Slc2a1, Solute carrier family 2, facilitated glucose transporter member 1, Mus musculus (entries 1 to 199 of 398)

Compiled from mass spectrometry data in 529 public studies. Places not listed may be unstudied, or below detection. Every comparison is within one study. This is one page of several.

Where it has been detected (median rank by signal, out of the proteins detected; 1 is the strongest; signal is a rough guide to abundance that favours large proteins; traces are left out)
  cerebral microvessels: no. 7 of 2300 (1 study)
  brain endothelial cells: no. 14 of 3100 (7 studies, 4 to 73)
  nucleus pulposus: no. 50 of 4300 (1 study)
  cortical GFP-negative cells: no. 120 of 3900 (2 studies, 110 to 120)
  neural retina: no. 220 of 6200 (2 studies, 98 to 340)
  forebrain: no. 260 of 7600 (1 study)
  cardiac outflow tract: no. 240 of 6200 (1 study)
  retina: no. 180 of 3000 (16 studies, middle half 120 to 450)
  neural stem cells: no. 400 of 6000 (2 studies, 74 to 720)
  embryo: no. 450 of 5700 (1 study)
  rod photoreceptors: no. 200 of 1100 (1 study)
  circle of Willis: no. 410 of 4000 (1 study)
  sciatic nerve: no. 550 of 5500 (6 studies, 270 to 1400)
  posterior presomitic mesoderm: no. 700 of 7400 (1 study)
  pulmonary artery smooth muscle cells: no. 400 of 2200 (1 study)
  dorsal root ganglion: no. 770 of 7900 (3 studies, 590 to 2900)
  head: no. 700 of 5800 (1 study)
  somites: no. 880 of 7500 (1 study)
  spinal cord macrophages: no. 940 of 8400 (1 study)
  cerebellum: no. 770 of 5500 (9 studies, middle half 640 to 900)
  tenocytes: no. 860 of 6200 (1 study)
  Hepa 1-6 cells: no. 860 of 6100 (2 studies, 690 to 1000)
  anterior presomitic mesoderm: no. 960 of 7500 (1 study)
  pancreatic cancer cells: no. 960 of 7100 (1 study)
  hypothalamus: no. 800 of 5000 (8 studies, middle half 640 to 1100)
  MH22a cells: no. 960 of 6300 (1 study)
  lens: no. 680 of 3100 (2 studies, 350 to 1000)
  astrocytes: no. 1000 of 6800 (2 studies, 250 to 1800)
  C2C12 cells: no. 990 of 6100 (2 studies, 760 to 1200)
  corpus callosum: no. 940 of 5100 (2 studies, 930 to 940)
  microglia: no. 1100 of 6000 (9 studies, middle half 720 to 2500)
  spinal cord: no. 790 of 3300 (6 studies, 220 to 1400)
  cerebral cortex: no. 990 of 5000 (13 studies, middle half 740 to 1600)
  retinal progenitor cells: no. 960 of 4700 (1 study)
  activated T cells: no. 670 of 2300 (1 study)
  T cells: no. 1300 of 7400 (1 study)
  cornea (Mus musculus with Homo sapiens): no. 450 of 830 (1 study)
  hippocampal CA pyramidal cell layer: no. 960 of 3800 (1 study)
  MEF cells: no. 1100 of 5100 (1 study)
  ventral mesencephalon: no. 600 of 1500 (1 study)
  cornea: no. 540 of 1100 (1 study)
  NIH-3T3 cells: no. 1100 of 4900 (7 studies, 790 to 2000)
  cancer-associated fibroblasts: no. 1200 of 5500 (1 study)
  CGR8 cells: no. 1300 of 6000 (1 study)
  RAW264.7 cells: no. 1200 of 5100 (4 studies, 350 to 1900)
  cytotoxic T cells: no. 1400 of 6600 (5 studies, 1400 to 2200)
  cone photoreceptors: no. 590 of 1100 (1 study)
  intestinal epithelial cells: no. 1500 of 7300 (1 study)
  Th17 cells: no. 1200 of 4600 (2 studies, 1000 to 1400)
  gastruloids: no. 1300 of 5000 (1 study)
  hematopoietic progenitor cells: no. 1400 of 6600 (1 study)
  blood plasma: no. 890 of 2400 (1 study)
  BMA3.1A7 cells: no. 1400 of 5500 (1 study)
  striatum: no. 1400 of 5700 (7 studies, 840 to 3300)
  embryonic stem cells: no. 1300 of 5000 (22 studies, middle half 1100 to 1800)
  hepatoma cells: no. 1700 of 8600 (1 study)
  blastocyst: no. 1200 of 4400 (3 studies, 1100 to 1800)
  cortex: no. 1200 of 4200 (3 studies, 500 to 1500)
  IMG microglial cells: no. 1700 of 7700 (2 studies, 1600 to 1700)
  T-cell blasts: no. 1200 of 4100 (1 study)
  brain: no. 1300 of 5000 (39 studies, middle half 700 to 1700)
  immortalized bone marrow-derived macrophages: no. 1400 of 5100 (3 studies, 1300 to 3000)
  frontal cortex: no. 1400 of 5400 (2 studies, 1200 to 1600)
  medial forebrain bundle: no. 740 of 1500 (1 study)
  lymph node T cells: no. 1600 of 7000 (1 study)
  suprachiasmatic nucleus: no. 760 of 1500 (1 study)
  hippocampal neurons: no. 1700 of 7300 (2 studies, 1000 to 2400)
  Neuro-2a cells: no. 1600 of 6900 (3 studies, 1300 to 2500)
  thalamus: no. 1400 of 5200 (2 studies, 810 to 2000)
  paw skin: no. 1700 of 6900 (2 studies, 1500 to 1800)
  AML12 cells: no. 1500 of 5600 (2 studies, 1400 to 1600)
  lens fiber cells: no. 960 of 2300 (1 study)
  mIMCD-3 cells: no. 1400 of 5100 (2 studies, 570 to 2300)
  hippocampus: no. 1300 of 4400 (39 studies, middle half 840 to 1600)
  RIL-175 cells: no. 880 of 1900 (1 study)
  C2C12 myotubes: no. 1200 of 3800 (3 studies, 850 to 1500)
  liver sinusoidal endothelial cells: no. 1700 of 6500 (1 study)
  Ba/F3 cells: no. 1500 of 5300 (2 studies, 980 to 2100)
  J774A.1 cells: no. 1600 of 5900 (1 study)
  dentate gyrus granule cell layer: no. 1300 of 3700 (1 study)
  brainstem: no. 1200 of 3300 (1 study)
  embryonic cerebral cortex: no. 1700 of 6200 (2 studies)
  CD8+ T cells: no. 1800 of 6500 (14 studies, middle half 1300 to 3100)
  activated splenocytes: no. 1600 of 5000 (1 study)
  nucleus accumbens: no. 1300 of 3400 (2 studies, 920 to 1700)
  colon epithelial cells: no. 1500 of 4700 (5 studies, 1200 to 2900)
  caudate putamen: no. 870 of 1500 (1 study)
  embryonic fibroblasts: no. 1700 of 5300 (24 studies, middle half 1200 to 2400)
  hippocampal graft (Homo sapiens with Mus musculus): no. 2000 of 7600 (1 study)
  γδT17 cells: no. 1800 of 6100 (1 study)
  cultured microglia: no. 2000 of 7000 (1 study)
  mixed forebrain culture: no. 1400 of 3300 (1 study)
  dentate gyrus: no. 1500 of 3800 (2 studies, 740 to 2300)
  natural killer cells: no. 1700 of 4600 (2 studies, 1100 to 2200)
  medial prefrontal cortex: no. 1200 of 2400 (1 study)
  mast cells: no. 2000 of 6600 (1 study)
  primary hepatocytes: no. 1800 of 4900 (2 studies, 1300 to 2200)
  bone marrow-derived dendritic cells: no. 1300 of 2900 (2 studies, 1000 to 1700)
  olfactory bulb: no. 1500 of 3600 (3 studies, 1000 to 1700)
  BV-2 cells: no. 2000 of 6200 (3 studies, 1400 to 2900)
  lung tumor-derived cells: no. 1100 of 2000 (1 study)
  GT1-7 cells: no. 1500 of 3700 (1 study)
  peripheral nerve: no. 1400 of 2900 (1 study)
  superior mesenteric artery: no. 1300 of 2400 (1 study)
  Hoxb8-derived neutrophils: no. 1600 of 3900 (1 study)
  thoracic aorta: no. 2300 of 7900 (1 study)
  pancreatic epithelial cells: no. 2000 of 5400 (1 study)
  lymph node fibroblastic reticular cells: no. 1400 of 2800 (1 study)
  3T3-L1 adipocytes: no. 1500 of 3000 (1 study)
  urine: no. 1200 of 2000 (1 study)
  pericytes: no. 1900 of 5000 (1 study)
  aorta: no. 1700 of 4000 (2 studies, 1600 to 1900)
  embryo head: no. 2400 of 7400 (1 study)
  cardiac endothelial cells: no. 1300 of 2100 (1 study)
  cardiomyocytes: no. 2100 of 5500 (1 study)
  Pfa1 embryonic fibroblasts: no. 1500 of 2800 (1 study)
  CD4+ T cells: no. 2400 of 6700 (4 studies, 1200 to 3800)
  large intestine: no. 2500 of 7300 (1 study)
  muscle stem cells: no. 2200 of 5900 (2 studies, 1700 to 2700)
  colon: no. 2500 of 7500 (5 studies, 1700 to 3600)
  ventral tegmental area: no. 1700 of 3200 (1 study)
  N9 microglia: no. 2300 of 6300 (1 study)
  peritoneal mast cells: no. 2000 of 4700 (1 study)
  hepatocytes: no. 2500 of 7100 (2 studies, 1700 to 3200)
  neocortex: no. 2100 of 5100 (1 study)
  blood myeloid cells: no. 2300 of 6000 (1 study)
  liver-recruited macrophages: no. 2100 of 4600 (1 study)
  subcutaneous white adipose tissue: no. 2400 of 6100 (3 studies, 2300 to 3100)
  prefrontal cortex: no. 2300 of 5600 (4 studies, 2200 to 3300)
  cortico-hippocampal neurons: no. 1900 of 3800 (1 study)
  Th2 cells: no. 2700 of 7200 (2 studies, 1600 to 3800)
  jejunum: no. 2800 of 7600 (2 studies, 2500 to 3100)
  kidney: no. 2500 of 5800 (19 studies, middle half 1700 to 3200)
  induced regulatory T cells: no. 2000 of 3800 (1 study)
  lung adenocarcinoma cells: no. 2400 of 5500 (1 study)
  bone marrow-derived dendritic cells (Mus musculus with Murine coronavirus): no. 1700 of 2600 (1 study)
  intestinal organoids: no. 2400 of 5300 (2 studies, 1900 to 2900)
  pancreatic cancer organoids: no. 2400 of 5100 (1 study)
  stomach: no. 2900 of 7700 (3 studies, 2400 to 4500)
  pre-B cells: no. 1900 of 3100 (1 study)
  bEnd.3 cells: no. 2500 of 5300 (2 studies, 1800 to 3100)
  primary myoblasts: no. 2200 of 4100 (1 study)
  LM3 cells: no. 2600 of 5800 (1 study)
  colon epithelium (Mus musculus with Citrobacter rodentium): no. 2700 of 6300 (1 study)
  kidney tubules: no. 2800 of 6600 (1 study)
  LLC cells: no. 2500 of 5500 (1 study)
  skeletal muscle: no. 2700 of 6200 (2 studies, 2400 to 3000)
  fibroblasts: no. 2700 of 6400 (2 studies, 2500 to 3000)
  lung tumor: no. 2600 of 5500 (1 study)
  kidney glomerulus: no. 3300 of 8800 (1 study)
  osteoclasts: no. 2100 of 3400 (1 study)
  E0771 cells: no. 2700 of 6000 (1 study)
  Y1 cells: no. 2100 of 3400 (1 study)
  proximal colon: no. 2800 of 5900 (1 study)
  CLU177 cells: no. 2400 of 4100 (1 study)
  soleus muscle: no. 2500 of 4500 (4 studies, 1400 to 2800)
  small cell lung cancer cells: no. 2900 of 5700 (1 study)
  fetal liver HSPCs: no. 2300 of 3800 (1 study)
  heart left ventricle: no. 2400 of 4000 (2 studies, 1700 to 3200)
  skin: no. 2900 of 5500 (2 studies, 1300 to 4500)
  midbrain: no. 2800 of 5100 (1 study)
  Hoxb8 progenitor cells: no. 2700 of 4800 (1 study)
  lung fibroblasts: no. 3300 of 7100 (1 study)
  bone marrow-derived macrophages: no. 3200 of 6300 (5 studies, 1600 to 3500)
  distal colon: no. 3100 of 6000 (1 study)
  spermatogonia: no. 2800 of 4600 (1 study)
  lung neutrophils: no. 2700 of 4200 (1 study)
  immortalized macrophages: no. 3000 of 4900 (1 study)
  quadriceps muscle: no. 2900 of 4700 (2 studies, 2500 to 3300)
  forebrain excitatory neurons: no. 2900 of 4700 (1 study)
  gastrocnemius muscle: no. 2700 of 4100 (3 studies, 1900 to 3500)
  heart: no. 3200 of 5400 (6 studies, 1300 to 5000)
  pancreatic islets: no. 4000 of 8500 (2 studies, 3000 to 5000)
  lung: no. 3700 of 7400 (6 studies, 3400 to 4500)
  Pfa1 cells: no. 2800 of 4100 (1 study)
  thymus: no. 3900 of 7900 (2 studies, 3400 to 4300)
  subcutaneous adipose tissue: no. 3400 of 6200 (2 studies, 2500 to 4300)
  gonadal white adipocytes: no. 4000 of 7600 (1 study)
  spleen: no. 4100 of 8200 (6 studies, 3700 to 4500)
  gastric epithelial cells: no. 3000 of 4400 (1 study)
  cortical neurons: no. 3800 of 6900 (3 studies, 1500 to 5700)
  activated B cells: no. 4000 of 7800 (2 studies, 3800 to 4300)
  spinal cord stem cell cultures: no. 3200 of 4900 (1 study)
  late 2-cell embryo: no. 3300 of 5200 (2 studies, 3200 to 3500)
  cortical astrocytes: no. 3800 of 6500 (1 study)
  testis: no. 4000 of 7200 (1 study)
  liver: no. 4100 of 7300 (10 studies, middle half 3500 to 5300)
  B16-F10 cells: no. 4200 of 7400 (1 study)
  MII oocytes: no. 3600 of 5200 (2 studies, 3500 to 3700)
  ML-1 cells: no. 4200 of 7000 (1 study)
  brown adipose tissue: no. 4200 of 7000 (2 studies, 3700 to 4800)
  podocytes: no. 4500 of 7400 (1 study)
  intestine: no. 4700 of 8000 (1 study)
  pancreas: no. 4600 of 7400 (2 studies, 4500 to 4700)
  gonadal adipose tissue: no. 4300 of 6400 (1 study)
  pluripotent stem cells: no. 4500 of 7000 (1 study)
  glomeruli: no. 5500 of 9700 (1 study)
  blood progenitor cells: no. 5200 of 8300 (1 study)
  primary neurons: no. 5500 of 9200 (1 study)